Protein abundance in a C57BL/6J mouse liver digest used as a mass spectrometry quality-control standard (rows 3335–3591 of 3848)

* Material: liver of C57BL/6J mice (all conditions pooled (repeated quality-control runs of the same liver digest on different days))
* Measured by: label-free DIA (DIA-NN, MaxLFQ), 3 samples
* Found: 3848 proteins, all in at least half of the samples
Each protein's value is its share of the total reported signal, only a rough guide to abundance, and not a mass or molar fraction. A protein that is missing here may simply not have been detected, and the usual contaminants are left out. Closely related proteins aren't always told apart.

Gene name	Accession	Share (ppm)
Bcl2l1	Q64373	6.8
Wbp11	Q923D5	6.8
Cox15	Q8BJ03	6.8
Toe1	Q9D2E2	6.8
Pald1	P70261	6.8
Thoc3	Q8VE80	6.7
Pigk	Q9CXY9	6.7
Nup188	Q6ZQH8	6.7
Ubl4a	P21126	6.7
Vasp	P70460	6.7
Nup43	P59235	6.7
Pigt	Q8BXQ2	6.7
Aars2	Q14CH7	6.7
Pex12	Q8VC48	6.7
Rasip1	Q3U0S6	6.6
Ogfr	Q99PG2	6.6
Zranb2	Q9R020	6.6
Gsk3b	Q9WV60	6.6
Ppp1r21	Q3TDD9	6.6
Rab24	P35290	6.6
Lama5	Q61001	6.6
P06330	P06330	6.6
Exoc8	Q6PGF7	6.6
Get4	Q9D1H7	6.6
Msh6	P54276	6.5
H2ac21	Q64522	6.5
Creld1	Q91XD7	6.5
Dpy30	Q99LT0	6.5
Eng	Q63961	6.5
Cdkn2c	Q60772	6.5
Vps13a	Q5H8C4	6.5
Nek9	Q8K1R7	6.5
Rusf1	Q91W34	6.5
Chtop	Q9CY57	6.4
Rbm10	Q99KG3	6.4
Ivns1abp	Q920Q8	6.4
Hcls1	P49710	6.4
Ptma	P26350	6.4
Prcp	Q7TMR0	6.4
Cds2	Q99L43	6.3
Pelp1	Q9DBD5	6.3
Nr3c1	P06537	6.3
Pitpnc1	Q8K4R4	6.3
Zhx3	Q8C0Q2	6.3
Os9	Q8K2C7	6.3
Ascc2	Q91WR3	6.3
Abhd6	Q8R2Y0	6.3
Ublcp1	Q8BGR9	6.3
Thoc6	Q5U4D9	6.3
Nid1	P10493	6.3
Ube4b	Q9ES00	6.2
Rps6ka3	P18654	6.2
Yipf3	Q3UDR8	6.2
Ndufaf7	Q9CWG8	6.2
Cherp	Q8CGZ0	6.2
Ubxn6	Q99PL6	6.2
Grb14	Q9JLM9	6.2
Sh3glb2	Q8R3V5	6.2
Tdrp	Q8C5P7	6.2
Hspa2	P17156	6.2
Vma22	Q8VE99	6.2
Serpina1e	Q00898	6.1
C1s1	Q8CG14	6.1
C4bpa	P08607	6.1
Pfdn5	Q9WU28	6.1
Vav2	Q60992	6.1
Ddx47	Q9CWX9	6.1
Faf1	P54731	6.1
Abhd4	Q8VD66	6.1
Selenos	Q9BCZ4	6.1
Pomt1	Q8R2R1	6.1
Abhd2	Q9QXM0	6.1
Exog	Q8C163	6.1
Ngef	Q8CHT1	6.1
Clip1	Q922J3	6
Mettl13	Q91YR5	6
Ccny	Q8BGU5	6
Ergic3	Q9CQE7	6
Ezr	P26040	5.9
Hspbp1	Q99P31	5.9
Ttc1	Q91Z38	5.9
Nub1	P54729	5.9
C8b	Q8BH35	5.9
Abcg5	Q99PE8	5.9
Ppp4r3a	Q6P2K6	5.9
Thoc2	B1AZI6	5.9
Bmp2k	Q91Z96	5.9
Slc12a7	Q9WVL3	5.9
Arih2	Q9Z1K6	5.9
Clec3b	P43025	5.9
Crlf3	Q9Z2L7	5.8
Nudcd3	Q8R1N4	5.8
Pds5b	Q4VA53	5.8
Cog2	Q921L5	5.8
Thbs1	P35441	5.8
Rab8b	P61028	5.7
Tbl1xr1	Q8BHJ5	5.7
Stam	P70297	5.7
Cwf19l1	Q8CI33	5.7
Coq10b	Q3THF9	5.7
Smarce1	O54941	5.7
Gcc2	Q8CHG3	5.7
Gorasp1	Q91X51	5.7
Stx18	Q8VDS8	5.7
Nucks1	Q80XU3	5.7
Exosc4	Q921I9	5.7
Top3b	Q9Z321	5.7
Zzef1	Q5SSH7	5.7
Pex11b	Q9Z210	5.6
Nfkb1	P25799	5.6
Macroh2a2	Q8CCK0	5.6
St3gal4	Q91Y74	5.6
Prmt1	Q9JIF0	5.6
Gabpa	Q00422	5.6
Afg2a	Q3UMC0	5.6
Hook2	Q7TMK6	5.6
Rreb1	Q3UH06	5.6
Mios	Q8VE19	5.6
Prpf3	Q922U1	5.5
Rab35	Q6PHN9	5.5
Ipo9	Q91YE6	5.5
C2cd2l	Q80X80	5.5
Vps51	Q3UVL4	5.5
Larp4b	Q6A0A2	5.5
Ckap4	Q8BMK4	5.5
Rock1	P70335	5.5
Nxf1	Q99JX7	5.5
Mff	Q6PCP5	5.5
Rars2	Q3U186	5.4
Yif1a	Q91XB7	5.4
Mcam	Q8R2Y2	5.4
Gnl1	P36916	5.4
Ints6	Q6PCM2	5.4
Tom1l2	Q5SRX1	5.4
Stk24	Q99KH8	5.4
Wdr7	Q920I9	5.4
Znfx1	Q8R151	5.4
Gtf2f1	Q3THK3	5.4
Tmem201	A2A8U2	5.4
Ppp3r1	Q63810	5.4
Znf326	O88291	5.3
Sqstm1	Q64337	5.3
Pkn1	P70268	5.3
Cant1	Q8VCF1	5.3
Stag1	Q9D3E6	5.3
Fbn1	Q61554	5.3
Tfip11	Q9ERA6	5.3
Elmod2	Q8BGF6	5.2
Trim21	Q62191	5.2
Trmt5	Q9D0C4	5.2
Abhd5	Q9DBL9	5.2
Itch	Q8C863	5.2
Septin6	Q9R1T4	5.2
Serpinf1	P97298	5.2
Akr1b7	P21300	5.2
Ensa	P60840	5.1
Hyal2	O35632	5.1
Lipt2	Q9D009	5.1
Rrp12	Q6P5B0	5.1
Cmtr1	Q9DBC3	5.1
Meak7	Q8K0P3	5.1
Tfrc	Q62351	5.1
Hikeshi	Q9DD02	5.1
Dnajc2	P54103	5.1
Nup133	Q8R0G9	5
Tmem43	Q9DBS1	5
Foxred1	Q3TQB2	5
Lemd2	Q6DVA0	5
Alg11	Q3TZM9	5
Ctif	Q6PEE2	5
Lrrc57	Q9D1G5	5
Man1a2	P39098	5
Cpsf2	O35218	5
Ifit3	Q64345	5
Utp18	Q5SSI6	5
Rbm42	Q91V81	4.9
Snx18	Q91ZR2	4.9
Znf22	Q9ERU3	4.9
Hk3	Q3TRM8	4.9
Nup160	Q9Z0W3	4.9
Fas	P25446	4.9
Bfar	Q8R079	4.9
Bin2	D3Z6Q9	4.9
Clasp2	Q8BRT1	4.9
Arhgap5	P97393	4.9
Zng1	Q8VEH6	4.9
Crp	P14847	4.9
Ints3	Q7TPD0	4.9
Cyp7b1	Q60991	4.9
Herpud1	Q9JJK5	4.8
Slc6a13	P31649	4.8
Shroom2	A2ALU4	4.8
Ttc9c	Q810A3	4.8
Trmu	Q9DAT5	4.8
Acot11	Q8VHQ9	4.8
Cnpy4	Q8BQ47	4.8
Gid8	Q9D7M1	4.8
Iqsec1	Q8R0S2	4.8
Pank3	Q8R2W9	4.7
Dapk1	Q80YE7	4.7
Ndst1	Q3UHN9	4.7
Gmpr2	Q99L27	4.7
Swap70	Q6A028	4.7
Rab3gap1	Q80UJ7	4.7
Ktn1	Q61595	4.7
Tbc1d10a	P58802	4.7
Lipt1	Q8VCM4	4.7
Cldnd1	Q9CQX5	4.7
Bnip2	O54940	4.7
Gnl3	Q8CI11	4.7
Fmr1	P35922	4.6
Dnajc22	Q8CHS2	4.6
Ppfia2	Q8BSS9	4.6
F5	O88783	4.6
Inpp5b	Q8K337	4.6
Guf1	Q8C3X4	4.6
Gosr1	O88630	4.6
Arfgap3	Q9D8S3	4.6
Ubqln2	Q9QZM0	4.6
Nudt9	Q8BVU5	4.6
Fbxo6	Q9QZN4	4.5
Ythdf2	Q91YT7	4.5
Vnn3	Q9QZ25	4.5
Dhrsx	Q8VBZ0	4.5
Nasp	Q99MD9	4.5
Mtm1	Q9Z2C5	4.5
Pcnp	Q6P8I4	4.4
Ltn1	Q6A009	4.4
Atpaf2	Q91YY4	4.4
P2rx4	Q9JJX6	4.4
Plrg1	Q922V4	4.4
Rbm17	Q8JZX4	4.4
Rmnd5a	Q80YQ8	4.4
Siae	P70665	4.4
Ubl5	Q9EPV8	4.4
Mertk	Q60805	4.4
Hdac6	Q9Z2V5	4.4
Dhrs13	Q5SS80	4.4
Cnot9	Q9JKY0	4.4
Gigyf2	Q6Y7W8	4.3
Cdh5	P55284	4.3
Plod1	Q9R0E2	4.3
Eif4e2	Q8BMB3	4.3
Slc44a1	Q6X893	4.3
Igf2r	Q07113	4.3
Nufip2	Q5F2E7	4.3
Slco2b1	Q8BXB6	4.3
Rnf135	Q9CWS1	4.3
Dlg3	P70175	4.2
Mndal	D0QMC3	4.2
Naa30	Q8CES0	4.2
Gucy1a1	Q9ERL9	4.2
Thnsl1	Q8BH55	4.2
Ahctf1	Q8CJF7	4.2
Col12a1	Q60847	4.2
Akt1	P31750	4.1
Utp6	Q8VCY6	4.1